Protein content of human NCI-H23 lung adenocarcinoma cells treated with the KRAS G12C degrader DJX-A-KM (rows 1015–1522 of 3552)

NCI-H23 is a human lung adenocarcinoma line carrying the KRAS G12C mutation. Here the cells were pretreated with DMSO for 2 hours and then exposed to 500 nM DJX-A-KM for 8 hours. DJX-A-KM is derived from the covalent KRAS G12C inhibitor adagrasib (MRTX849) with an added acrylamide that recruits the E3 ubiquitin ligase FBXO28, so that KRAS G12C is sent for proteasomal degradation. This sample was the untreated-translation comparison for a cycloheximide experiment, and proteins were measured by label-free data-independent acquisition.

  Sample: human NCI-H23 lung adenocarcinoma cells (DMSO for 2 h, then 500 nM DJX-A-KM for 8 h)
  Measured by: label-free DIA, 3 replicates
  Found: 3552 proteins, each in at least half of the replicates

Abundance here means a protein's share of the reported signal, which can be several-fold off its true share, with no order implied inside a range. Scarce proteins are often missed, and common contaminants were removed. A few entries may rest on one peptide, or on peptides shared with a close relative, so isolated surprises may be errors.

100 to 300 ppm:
  ABCF1 (ATP-binding cassette sub-family F member 1)
  ACO2 (Aconitate hydratase, mitochondrial)
  ACTL6B/ACTL6A (Actin-like protein 6B)
  AIMP2 (Aminoacyl tRNA synthase complex-interacting multifunctional protein 2)
  AK4 (Adenylate kinase 4, mitochondrial)
  AKR1B10 (Aldo-keto reductase family 1 member B10)
  AKR7A2 (Aflatoxin B1 aldehyde reductase member 2)
  ALDH3A2 (Aldehyde dehydrogenase family 3 member A2)
  ANXA4 (Annexin A4)
  ANXA6 (Annexin A6)
  API5 (Apoptosis inhibitor 5)
  APMAP (Adipocyte plasma membrane-associated protein)
  ASF1A/ASF1B (Histone chaperone ASF1A)
  ATP2B1/ATP2B4 (Plasma membrane calcium-transporting ATPase 1)
  ATP5F1D (ATP synthase F(1) complex subunit delta, mitochondrial)
  ATP6V1B2 (V-type proton ATPase subunit B, brain isoform)
  B2M (Beta-2-microglobulin)
  BAG3 (BAG family molecular chaperone regulator 3)
  BYSL (Bystin)
  CARS1 (Cysteine--tRNA ligase, cytoplasmic)
  CD151 (CD151 antigen)
  CHCHD3 (MICOS complex subunit MIC19)
  CHMP3 (Charged multivesicular body protein 3)
  CHMP4B (Charged multivesicular body protein 4b)
  CHRAC1 (Chromatin accessibility complex protein 1)
  CIAPIN1 (Anamorsin)
  COPG1 (Coatomer subunit gamma-1)
  COPS8 (COP9 signalosome complex subunit 8)
  CRKL (Crk-like protein)
  CSTF2/CSTF2T (Cleavage stimulation factor subunit 2)
  DDX6 (Probable ATP-dependent RNA helicase DDX6)
  DFFA (DNA fragmentation factor subunit alpha)
  DHRS9 (Dehydrogenase/reductase SDR family member 9)
  DRG1 (Developmentally-regulated GTP-binding protein 1)
  DYNC1H1 (Cytoplasmic dynein 1 heavy chain 1)
  ECHS1 (Enoyl-CoA hydratase, mitochondrial)
  EDC4 (Enhancer of mRNA-decapping protein 4)
  EIF4G2 (Eukaryotic translation initiation factor 4 gamma 2)
  ELOC (Elongin-C)
  EMD (Emerin)
  EPHA2 (Ephrin type-A receptor 2)
  EWSR1 (RNA-binding protein EWS)
  EXOSC6 (Exosome complex component MTR3)
  FDPS (Farnesyl pyrophosphate synthase)
  FKBP10 (Peptidyl-prolyl cis-trans isomerase FKBP10)
  FKBP2 (Peptidyl-prolyl cis-trans isomerase FKBP2)
  GLUD2/GLUD1 (Glutamate dehydrogenase 2, mitochondrial)
  GNL3 (Guanine nucleotide-binding protein-like 3)
  GPS1 (COP9 signalosome complex subunit 1)
  GSR (Glutathione reductase, mitochondrial)
  HDLBP (Vigilin)
  HK1 (Hexokinase-1)
  HSD17B4 (Peroxisomal multifunctional enzyme type 2)
  IDH3A (Isocitrate dehydrogenase [NAD] subunit alpha, mitochondrial)
  IDH3B (Isocitrate dehydrogenase [NAD] subunit beta, mitochondrial)
  ISYNA1 (Inositol-3-phosphate synthase 1)
  ITGB6 (Integrin beta-6)
  JPT1 (Jupiter microtubule associated homolog 1)
  JPT2 (Jupiter microtubule associated homolog 2)
  KDM2A (Lysine-specific demethylase 2A)
  LAMP2 (Lysosome-associated membrane glycoprotein 2)
  LANCL1 (Glutathione S-transferase LANCL1)
  LARP4 (La-related protein 4)
  LGALS3 (Galectin-3)
  LMAN2 (Vesicular integral-membrane protein VIP36)
  LYPLA1 (Acyl-protein thioesterase 1)
  MAP2K3 (Dual specificity mitogen-activated protein kinase kinase 3)
  MB21D2 (Nucleotidyltransferase MB21D2)
  ME2 (NAD-dependent malic enzyme, mitochondrial)
  MED23 (Mediator of RNA polymerase II transcription subunit 23)
  MIX23 (Protein MIX23)
  MRPL58 (Large ribosomal subunit protein mL62)
  MTCH2 (Mitochondrial carrier homolog 2)
  MYO5B (Unconventional myosin-Vb)
  NANS (N-acetylneuraminate-9-phosphate synthase)
  NCLN (BOS complex subunit NCLN)
  NDUFA9 (NADH dehydrogenase [ubiquinone] 1 alpha subcomplex subunit 9, mitochondrial)
  NIF3L1 (NIF3-like protein 1)
  NOMO2/NOMO1/NOMO3 (BOS complex subunit NOMO2)
  NUCKS1 (Nuclear ubiquitous casein and cyclin-dependent kinase substrate 1)
  NUDT5 (ADP-sugar pyrophosphatase)
  NUP153 (Nuclear pore complex protein Nup153)
  NUP155 (Nuclear pore complex protein Nup155)
  NUP50 (Nuclear pore complex protein Nup50)
  OCIAD1 (OCIA domain-containing protein 1)
  PAPSS2 (Bifunctional 3'-phosphoadenosine 5'-phosphosulfate synthase 2)
  PBDC1 (Protein PBDC1)
  PCNP (PEST proteolytic signal-containing nuclear protein)
  PDLIM5 (PDZ and LIM domain protein 5)
  PFDN1 (Prefoldin subunit 1)
  PFKM (ATP-dependent 6-phosphofructokinase, muscle type)
  PLOD1 (Procollagen-lysine,2-oxoglutarate 5-dioxygenase 1)
  PLOD3 (Multifunctional procollagen lysine hydroxylase and glycosyltransferase LH3)
  PMPCA (Mitochondrial-processing peptidase subunit alpha)
  PNN (Pinin)
  POR (NADPH--cytochrome P450 reductase)
  PRKAR2A (cAMP-dependent protein kinase type II-alpha regulatory subunit)
  PSMB9 (Proteasome subunit beta type-9)
  PSMD5 (26S proteasome non-ATPase regulatory subunit 5)
  PTPN1 (Tyrosine-protein phosphatase non-receptor type 1)
  PWP1 (Periodic tryptophan protein 1 homolog)
  PYCR1 (Pyrroline-5-carboxylate reductase 1, mitochondrial)
  RAB2B/RAB2A (Ras-related protein Rab-2B)
  RALA/RALB (Ras-related protein Ral-A)
  RBM25 (RNA-binding protein 25)
  RPE (Ribulose-phosphate 3-epimerase)
  RPL37 (Large ribosomal subunit protein eL37)
  RPRD1B (Regulation of nuclear pre-mRNA domain-containing protein 1B)
  RRM2 (Ribonucleoside-diphosphate reductase subunit M2)
  SCP2 (Sterol carrier protein 2)
  SDHA (Succinate dehydrogenase [ubiquinone] flavoprotein subunit, mitochondrial)
  SEC23A (Protein transport protein Sec23A)
  SEC31A (Protein transport protein Sec31A)
  SHMT1 (Serine hydroxymethyltransferase, cytosolic)
  SLC1A5 (Neutral amino acid transporter B(0))
  SLC25A22 (Mitochondrial glutamate carrier 1)
  SLC2A14/SLC2A3 (Solute carrier family 2, facilitated glucose transporter member 14)
  SMC4 (Structural maintenance of chromosomes protein 4)
  SPCS2 (Signal peptidase complex subunit 2)
  SRP68 (Signal recognition particle subunit SRP68)
  SSU72 (RNA polymerase II subunit A C-terminal domain phosphatase SSU72)
  STRBP (Spermatid perinuclear RNA-binding protein)
  SUCLG1 (Succinate--CoA ligase [ADP/GDP-forming] subunit alpha, mitochondrial)
  SUPT4H1 (Transcription elongation factor SPT4)
  SURF4 (Surfeit locus protein 4)
  TAF15 (TATA-binding protein-associated factor 2N)
  TCEA1/TCEA2 (Transcription elongation factor A protein 1)
  TMSB10 (Thymosin beta-10)
  TRA2A (Transformer-2 protein homolog alpha)
  TRMT10C (tRNA methyltransferase 10 homolog C)
  TTC1 (Tetratricopeptide repeat protein 1)
  TXNDC9 (Thioredoxin domain-containing protein 9)
  UBQLN2 (Ubiquilin-2)
  UGP2 (UTP--glucose-1-phosphate uridylyltransferase)
  USP10 (Ubiquitin carboxyl-terminal hydrolase 10)
  USP7 (Ubiquitin carboxyl-terminal hydrolase 7)
  VAPB (Vesicle-associated membrane protein-associated protein B/C)
  VDAC3 (Non-selective voltage-gated ion channel VDAC3)
  YAP1 (Transcriptional coactivator YAP1)
  YBX3 (Y-box-binding protein 3)
  ZNF428 (Zinc finger protein 428)

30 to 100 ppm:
  AAAS (Aladin)
  AASDHPPT (L-aminoadipate-semialdehyde dehydrogenase-phosphopantetheinyl transferase)
  ABCE1 (ATP-binding cassette sub-family E member 1)
  ABI1 (Abl interactor 1)
  ACAA2 (3-ketoacyl-CoA thiolase, mitochondrial)
  ACOT2/ACOT1 (Acyl-coenzyme A thioesterase 2, mitochondrial)
  ACOT9 (Acyl-coenzyme A thioesterase 9, mitochondrial)
  ACSL3 (Fatty acid CoA ligase Acsl3)
  ACTBL2 (Beta-actin-like protein 2)
  ADA (Adenosine deaminase)
  ADSS2 (Adenylosuccinate synthetase isozyme 2)
  AGFG1 (Arf-GAP domain and FG repeat-containing protein 1)
  AGK (Acylglycerol kinase, mitochondrial)
  AGPS (Alkyldihydroxyacetonephosphate synthase, peroxisomal)
  ALDH7A1 (Alpha-aminoadipic semialdehyde dehydrogenase)
  ALMS1 (Centrosome-associated protein ALMS1)
  AMPD2 (AMP deaminase 2)
  ANLN (Anillin)
  ANXA11 (Annexin A11)
  AP1B1 (AP-1 complex subunit beta-1)
  AP2B1/AP1B1 (AP-2 complex subunit beta)
  AP2M1 (AP-2 complex subunit mu)
  ARF4 (ADP-ribosylation factor 4)
  ARFGAP1 (ADP-ribosylation factor GTPase-activating protein 1)
  ARHGEF2 (Rho guanine nucleotide exchange factor 2)
  ARL3 (ADP-ribosylation factor-like protein 3)
  ARL6IP1 (ADP-ribosylation factor-like protein 6-interacting protein 1)
  ASPSCR1 (Tether containing UBX domain for GLUT4)
  ATAD1 (Outer mitochondrial transmembrane helix translocase)
  ATG7 (Ubiquitin-like modifier-activating enzyme ATG7)
  ATP5PF (ATP synthase peripheral stalk subunit F6, mitochondrial)
  ATP6V1E1 (V-type proton ATPase subunit E 1)
  AURKA (Aurora kinase A)
  BACC1 (BPTF-associated chromatin complex component 1)
  BAX (Apoptosis regulator BAX)
  BCAS2 (Pre-mRNA-splicing factor SPF27)
  BCCIP (BRCA2 and CDKN1A-interacting protein)
  BLMH (Bleomycin hydrolase)
  BMS1 (Ribosome biogenesis protein BMS1 homolog)
  BUD23 (18S rRNA (guanine-N(7))-methyltransferase)
  BUD31 (Protein BUD31 homolog)
  C11orf98 (Uncharacterized protein C11orf98)
  CACYBP (Calcyclin-binding protein)
  CALD1 (Caldesmon)
  CAPNS1 (Calpain small subunit 1)
  CAST (Calpastatin)
  CCDC137 (Coiled-coil domain-containing protein 137)
  CCNA2 (Cyclin-A2)
  CD2AP (CD2-associated protein)
  CD2BP2 (CD2 antigen cytoplasmic tail-binding protein 2)
  CD9 (CD9 antigen)
  CDK2 (Cyclin-dependent kinase 2)
  CELF1 (CUGBP Elav-like family member 1)
  CENPV (Centromere protein V)
  CERS2 (Ceramide synthase 2)
  CFL2 (Cofilin-2)
  CHMP1B (Charged multivesicular body protein 1b)
  CHMP5 (Charged multivesicular body protein 5)
  CHURC1 (Protein Churchill)
  CIAO1 (Probable cytosolic iron-sulfur protein assembly protein CIAO1)
  CIAO2B (Cytosolic iron-sulfur assembly component 2B)
  CIP2A (Protein CIP2A)
  CLPX (ATP-dependent clpX-like chaperone, mitochondrial)
  CLTB (Clathrin light chain B)
  CMAS (N-acylneuraminate cytidylyltransferase)
  CNPY2 (Protein canopy homolog 2)
  COA3 (Cytochrome c oxidase assembly factor 3 homolog, mitochondrial)
  COG6 (Conserved oligomeric Golgi complex subunit 6)
  COMT (Catechol O-methyltransferase)
  COPS2 (COP9 signalosome complex subunit 2)
  COPS3 (COP9 signalosome complex subunit 3)
  COX7A2 (Cytochrome c oxidase subunit 7A2, mitochondrial)
  CPSF7 (Cleavage and polyadenylation specificity factor subunit 7)
  CPT1A (Carnitine O-palmitoyltransferase 1, liver isoform)
  CSRP1 (Cysteine and glycine-rich protein 1)
  CTNNB1 (Catenin beta-1)
  CTNNBL1 (Beta-catenin-like protein 1)
  CTSB (Cathepsin B)
  CYB5R3 (NADH-cytochrome b5 reductase 3)
  CYFIP1 (Cytoplasmic FMR1-interacting protein 1)
  DBNL (Drebrin-like protein)
  DCTN1 (Dynactin subunit 1)
  DCUN1D5/DCUN1D4 (DCN1-like protein 5)
  DDX42 (ATP-dependent RNA helicase DDX42)
  DDX52 (Probable ATP-dependent RNA helicase DDX52)
  DHFR (Dihydrofolate reductase)
  DHRS7 (Dehydrogenase/reductase SDR family member 7)
  DHX36 (ATP-dependent DNA/RNA helicase DHX36)
  DHX57 (Putative ATP-dependent RNA helicase DHX57)
  DIABLO (Diablo IAP-binding mitochondrial protein)
  DIAPH1 (Protein diaphanous homolog 1)
  DKC1 (H/ACA ribonucleoprotein complex subunit DKC1)
  DLGAP5 (Disks large-associated protein 5)
  DNAJA3 (DnaJ homolog subfamily A member 3, mitochondrial)
  DNAJB1 (DnaJ homolog subfamily B member 1)
  DNM3/DNM2 (Dynamin-3)
  DNMT1 (DNA (cytosine-5)-methyltransferase 1)
  DNPEP (Aspartyl aminopeptidase)
  DPP9 (Dipeptidyl peptidase 9)
  DR1 (Protein Dr1)
  DRAP1 (Dr1-associated corepressor)
  DUSP12 (Dual specificity protein phosphatase 12)
  ECI2 (Enoyl-CoA delta isomerase 2)
  EEF1E1 (Eukaryotic translation elongation factor 1 epsilon-1)
  EHD1/EHD3 (EH domain-containing protein 1)
  EIF2B1 (Translation initiation factor eIF2B subunit alpha)
  ELAC2 (Zinc phosphodiesterase ELAC protein 2)
  ELOVL1 (Very long chain fatty acid elongase 1)
  EMC1 (ER membrane protein complex subunit 1)
  EMC6 (ER membrane protein complex subunit 6)
  EMC8 (ER membrane protein complex subunit 8)
  ERH (Enhancer of rudimentary homolog)
  ERLIN1 (Erlin-1)
  ERP44 (Endoplasmic reticulum resident protein 44)
  ESYT1 (Extended synaptotagmin-1)
  EXOSC2 (Exosome complex component RRP4)
  FADD (FAS-associated death domain protein)
  FAF2 (FAS-associated factor 2)
  FAM136A (Protein FAM136A)
  FAM3C (Protein FAM3C)
  FAM50A/FAM50B (Protein FAM50A)
  FARSA (Phenylalanine--tRNA ligase alpha subunit)
  FARSB (Phenylalanine--tRNA ligase beta subunit)
  FASTKD2 (FAST kinase domain-containing protein 2, mitochondrial)
  FLII (Protein flightless-1 homolog)
  FLNC (Filamin-C)
  FLYWCH2 (FLYWCH family member 2)
  FOXK2/FOXK1 (Forkhead box protein K2)
  FTSJ3 (pre-rRNA 2'-O-ribose RNA methyltransferase FTSJ3)
  FXR2 (RNA-binding protein FXR2)
  GCLM (Glutamate--cysteine ligase regulatory subunit)
  GDI1 (Rab GDP dissociation inhibitor alpha)
  GFM1 (Elongation factor G, mitochondrial)
  GFUS (GDP-L-fucose synthase)
  GMFB (Glia maturation factor beta)
  GMPR2 (GMP reductase 2)
  GNA13 (Guanine nucleotide-binding protein subunit alpha-13)
  GNE (Bifunctional UDP-N-acetylglucosamine 2-epimerase/N-acetylmannosamine kinase)
  GNL2 (Nucleolar GTP-binding protein 2)
  GPX4 (Phospholipid hydroperoxide glutathione peroxidase GPX4)
  GRN (Progranulin)
  GRWD1 (Glutamate-rich WD repeat-containing protein 1)
  GSTK1 (Glutathione S-transferase kappa 1)
  GTF2I (General transcription factor II-I)
  GYG1 (Glycogenin-1)
  H1-10 (Histone H1.10)
  HEATR1 (HEAT repeat-containing protein 1)
  HEBP1 (Heme-binding protein 1)
  HGH1 (Protein HGH1 homolog)
  HIBCH (3-hydroxyisobutyryl-CoA hydrolase, mitochondrial)
  HP1BP3 (Heterochromatin protein 1-binding protein 3)
  HSPA14 (Heat shock 70 kDa protein 14)
  HSPA2 (Heat shock-related 70 kDa protein 2)
  HSPBP1 (Hsp70-binding protein 1)
  HUWE1 (E3 ubiquitin-protein ligase HUWE1)
  IARS2 (Isoleucine--tRNA ligase, mitochondrial)
  IGF2BP3 (Insulin-like growth factor 2 mRNA-binding protein 3)
  ILKAP (Integrin-linked kinase-associated serine/threonine phosphatase 2C)
  IMPDH1 (Inosine-5'-monophosphate dehydrogenase 1)
  IRF2BPL (Probable E3 ubiquitin-protein ligase IRF2BPL)
  IST1 (IST1 homolog)
  ITGA6 (Integrin alpha-6)
  ITPA (Inosine triphosphate pyrophosphatase)
  KGD4 (Alpha-ketoglutarate dehydrogenase component 4)
  KIF1A (Kinesin-like protein KIF1A)
  KIF23 (Kinesin-like protein KIF23)
  KIF4A/KIF4B (Chromosome-associated kinesin KIF4A)
  KRR1 (KRR1 small subunit processome component homolog)
  LARS1 (Leucine--tRNA ligase, cytoplasmic)
  LETM1 (Mitochondrial proton/calcium exchanger protein)
  LONP1 (Lon protease homolog, mitochondrial)
  LRPAP1 (Alpha-2-macroglobulin receptor-associated protein)
  LSM4 (U6 snRNA-associated Sm-like protein LSm4)
  LYAR (Cell growth-regulating nucleolar protein)
  MAP2K1 (Dual specificity mitogen-activated protein kinase kinase 1)
  MAPK15 (Mitogen-activated protein kinase 15)
  MCMBP (Mini-chromosome maintenance complex-binding protein)
  MESD (LRP chaperone MESD)
  METAP1 (Methionine aminopeptidase 1)
  MKI67 (Proliferation marker protein Ki-67)
  MRM3 (rRNA methyltransferase 3, mitochondrial)
  MRPL30 (Large ribosomal subunit protein uL30m)
  MRPL43 (Large ribosomal subunit protein mL43)
  MRPL50 (Large ribosomal subunit protein mL50)
  MRPS16 (Small ribosomal subunit protein bS16m)
  MRPS23 (Small ribosomal subunit protein mS23)
  MRPS28 (Small ribosomal subunit protein bS1m)
  MRPS34 (Small ribosomal subunit protein mS34)
  MRPS5 (Small ribosomal subunit protein uS5m)
  MTA2 (Metastasis-associated protein MTA2)
  MTCH1 (Mitochondrial carrier homolog 1)
  MTREX (Exosome RNA helicase MTR4)
  MTX1 (Metaxin-1)
  MTX2 (Metaxin-2)
  MYCBP (c-Myc-binding protein)
  MYO1C (Unconventional myosin-Ic)
  NAA15 (N-alpha-acetyltransferase 15, NatA auxiliary subunit)
  NAA30 (N-alpha-acetyltransferase 30)
  NAA50 (N-alpha-acetyltransferase 50)
  NAGK (N-acetyl-D-glucosamine kinase)
  NCAPG (Condensin complex subunit 3)
  NCKAP1 (Nck-associated protein 1)
  NCOA5 (Nuclear receptor coactivator 5)
  NDUFAF4 (NADH dehydrogenase [ubiquinone] 1 alpha subcomplex assembly factor 4)
  NDUFB10 (NADH dehydrogenase [ubiquinone] 1 beta subcomplex subunit 10)
  NDUFS1 (NADH-ubiquinone oxidoreductase 75 kDa subunit, mitochondrial)
  NDUFS3 (NADH dehydrogenase [ubiquinone] iron-sulfur protein 3, mitochondrial)
  NDUFV2 (NADH dehydrogenase [ubiquinone] flavoprotein 2, mitochondrial)
  NFKB2 (Nuclear factor NF-kappa-B p100 subunit)
  NFU1 (NFU1 iron-sulfur cluster scaffold homolog, mitochondrial)
  NGDN (Neuroguidin)
  NHERF1 (Na(+)/H(+) exchange regulatory cofactor NHE-RF1)
  NIT1 (Deaminated glutathione amidase)
  NNMT (Nicotinamide N-methyltransferase)
  NOP10 (H/ACA ribonucleoprotein complex subunit 3)
  NOSIP (Nitric oxide synthase-interacting protein)
  NRDC (Nardilysin)
  NSDHL (Sterol-4-alpha-carboxylate 3-dehydrogenase, decarboxylating)
  NUP205 (Nuclear pore complex protein Nup205)
  NUP35 (Nucleoporin NUP35)
  NUP98 (Nuclear pore complex protein Nup98-Nup96)
  NXT2/NXT1 (NTF2-related export protein 2)
  OGFR (Opioid growth factor receptor)
  OPA1 (Dynamin-like GTPase OPA1, mitochondrial)
  OXA1L (Mitochondrial inner membrane protein OXA1L)
  PAIP1 (Polyadenylate-binding protein-interacting protein 1)
  PAM16 (Mitochondrial import inner membrane translocase subunit TIM16)
  PCBP3 (Poly(rC)-binding protein 3)
  PDCD2L (Programmed cell death protein 2-like)
  PHF6 (PHD finger protein 6)
  PIN1 (Peptidyl-prolyl cis-trans isomerase NIMA-interacting 1)
  PITRM1 (Presequence protease, mitochondrial)
  PLD3 (5'-3' exonuclease PLD3)
  PMM2 (Phosphomannomutase 2)
  PMPCB (Mitochondrial-processing peptidase subunit beta)
  PNO1 (RNA-binding protein PNO1)
  POLR1C (DNA-directed RNA polymerases I and III subunit RPAC1)
  POLR2A (DNA-directed RNA polymerase II subunit RPB1)
  POLR2B (DNA-directed RNA polymerase II subunit RPB2)
  POLR2E (DNA-directed RNA polymerases I, II, and III subunit RPABC1)
  PPA2 (Inorganic pyrophosphatase 2, mitochondrial)
  PPCS (Phosphopantothenate--cysteine ligase)
  PPIH (Peptidyl-prolyl cis-trans isomerase H)
  PPP1R14B (Protein phosphatase 1 regulatory subunit 14B)
  PPP1R18 (Phostensin)
  PPP2R5D (Serine/threonine-protein phosphatase 2A 56 kDa regulatory subunit delta isoform)
  PPP6C (Serine/threonine-protein phosphatase 6 catalytic subunit)
  PPP6R3 (Serine/threonine-protein phosphatase 6 regulatory subunit 3)
  PRPF4 (U4/U6 small nuclear ribonucleoprotein Prp4)
  PRPF40A (Pre-mRNA-processing factor 40 homolog A)
  PRPS1/PRPS1L1/PRPS2 (Ribose-phosphate pyrophosphokinase 1)
  PSMD7 (26S proteasome non-ATPase regulatory subunit 7)
  PSMD9 (26S proteasome non-ATPase regulatory subunit 9)
  PSMF1 (Proteasome inhibitor PI31 subunit)
  PSPC1 (Paraspeckle component 1)
  PSPH (Phosphoserine phosphatase)
  PTGES2 (Prostaglandin E synthase 2)
  PTPA (Serine/threonine-protein phosphatase 2A activator)
  PUM2/PUM1 (Pumilio homolog 2)
  PURB (Transcriptional regulator protein Pur-beta)
  RAB18 (Ras-related protein Rab-18)
  RAB8A (Ras-related protein Rab-8A)
  RAE1 (mRNA export factor RAE1)
  RAVER1 (Ribonucleoprotein PTB-binding 1)
  RBM12 (RNA-binding protein 12)
  RBM22 (Pre-mRNA-splicing factor RBM22)
  RCN1 (Reticulocalbin-1)
  RFC4 (Replication factor C subunit 4)
  RFC5 (Replication factor C subunit 5)
  RIC8B/RIC8A (Chaperone Ric-8B)
  ROMO1 (Reactive oxygen species modulator 1)
  RPA3 (Replication protein A 14 kDa subunit)
  RPL7L1 (Ribosomal protein uL30-like)
  RPN2 (Dolichyl-diphosphooligosaccharide--protein glycosyltransferase subunit 2)
  RRP1 (Ribosomal RNA processing protein 1 homolog A)
  RSU1 (Ras suppressor protein 1)
  RTRAF (RNA transcription, translation and transport factor protein)
  SCFD1 (Sec1 family domain-containing protein 1)
  SCRN1 (Secernin-1)
  SEC23IP (SEC23-interacting protein)
  SEC61A2/SEC61A1 (Protein transport protein Sec61 subunit alpha isoform 2)
  SEPTIN10 (Septin-10)
  SEPTIN7 (Septin-7)
  SF3A2 (Splicing factor 3A subunit 2)
  SF3B5 (Splicing factor 3B subunit 5)
  SF3B6 (Splicing factor 3B subunit 6)
  SFN (14-3-3 protein sigma)
  SHC4/SHC1 (SHC-transforming protein 4)
  SLC2A1 (Solute carrier family 2, facilitated glucose transporter member 1)
  SLK (STE20-like serine/threonine-protein kinase)
  SMAD3 (Mothers against decapentaplegic homolog 3)
  SMARCC1 (SWI/SNF complex subunit SMARCC1)
  SMARCE1 (SWI/SNF-related matrix-associated actin-dependent regulator of chromatin subfamily E member 1)
  SMC1A (Structural maintenance of chromosomes protein 1A)
  SMC2 (Structural maintenance of chromosomes protein 2)
  SMC3 (Structural maintenance of chromosomes protein 3)
  SMN1 (Survival motor neuron protein)
  SMU1 (WD40 repeat-containing protein SMU1)
  SOD1 (Superoxide dismutase [Cu-Zn])
  SORD (Sorbitol dehydrogenase)
  SPAG7 (Sperm-associated antigen 7)
  SPAG9 (C-Jun-amino-terminal kinase-interacting protein 4)
  SRP72 (Signal recognition particle subunit SRP72)
  SRPK1 (SRSF protein kinase 1)
  SRRM1 (Serine/arginine repetitive matrix protein 1)
  SRSF11 (Serine/arginine-rich splicing factor 11)
  SSR1 (Translocon-associated protein subunit alpha)
  SSR3 (Translocon-associated protein subunit gamma)
  STMN2 (Stathmin-2)
  SUCLA2 (Succinate--CoA ligase [ADP-forming] subunit beta, mitochondrial)
  SUPT5H (Transcription elongation factor SPT5)
  SZRD1 (SUZ RNA-binding domain-containing)
  TACO1 (Translational activator of cytochrome c oxidase 1)
  TAP1 (Antigen peptide transporter 1)
  TBCK (TBC domain-containing protein kinase-like protein)
  TBRG4 (FAST kinase domain-containing protein 4)
  THOC3 (THO complex subunit 3)
  THOP1 (Thimet oligopeptidase)
  TIA1 (Cytotoxic granule associated RNA binding protein TIA1)
  TIAL1/TIA1 (Nucleolysin TIAR)
  TIMM13 (Mitochondrial import inner membrane translocase subunit Tim13)
  TIMM50 (Mitochondrial import inner membrane translocase subunit TIM50)
  TK1 (Thymidine kinase, cytosolic)
  TM9SF3 (Transmembrane 9 superfamily member 3)
  TMCO1 (Calcium load-activated calcium channel)
  TMED2 (Transmembrane emp24 domain-containing protein 2)
  TMED9 (Transmembrane emp24 domain-containing protein 9)
  TMEM214 (Transmembrane protein 214)
  TMEM30A/TMEM30B (Cell cycle control protein 50A)
  TMOD3 (Tropomodulin-3)
  TOMM22 (Mitochondrial import receptor subunit TOM22 homolog)
  TOMM34 (Mitochondrial import receptor subunit TOM34)
  TPR (Nucleoprotein TPR)
  TRAPPC3 (Trafficking protein particle complex subunit 3)
  TRMT6 (tRNA (adenine(58)-N(1))-methyltransferase non-catalytic subunit TRM6)
  TSFM (Elongation factor Ts, mitochondrial)
  TUBB2B/TUBB2A (Tubulin beta-2B chain)
  TXLNA (Alpha-taxilin)
  UAP1 (UDP-N-acetylhexosamine pyrophosphorylase)
  UBA3 (NEDD8-activating enzyme E1 catalytic subunit)
  UBA6 (Ubiquitin-like modifier-activating enzyme 6)
  UBE2C (Ubiquitin-conjugating enzyme E2 C)
  UBE2G2 (Ubiquitin-conjugating enzyme E2 G2)
  UBR4 (E3 ubiquitin-protein ligase UBR4)
  UFC1 (Ubiquitin-fold modifier-conjugating enzyme 1)
  UNC45A (Protein unc-45 homolog A)
  UPF1 (Regulator of nonsense transcripts 1)
  UPP1 (Uridine phosphorylase 1)
  UQCRB (Cytochrome b-c1 complex subunit 7)
  UROD (Uroporphyrinogen decarboxylase)
  USP39 (Ubiquitin carboxyl-terminal hydrolase 39)
  UTP18 (U3 small nucleolar RNA-associated protein 18 homolog)
  UTP4 (U3 small nucleolar RNA-associated protein 4 homolog)
  VKORC1 (Vitamin K epoxide reductase complex subunit 1)
  VN1R5 (Vomeronasal type-1 receptor 5)
  VPS25 (Vacuolar protein-sorting-associated protein 25)
  VPS26A (Vacuolar protein sorting-associated protein 26A)
  WARS1 (Tryptophan--tRNA ligase, cytoplasmic)
  WDR18 (WD repeat-containing protein 18)
  WDR36 (WD repeat-containing protein 36)
  WDR5 (WD repeat-containing protein 5)
  WDR70 (WD repeat-containing protein 70)
  XPO5 (Exportin-5)
  XPOT (Exportin-T)
  YARS2 (Tyrosine--tRNA ligase, mitochondrial)
  YKT6 (Synaptobrevin homolog YKT6)
  ZNF207 (BUB3-interacting and GLEBS motif-containing protein ZNF207)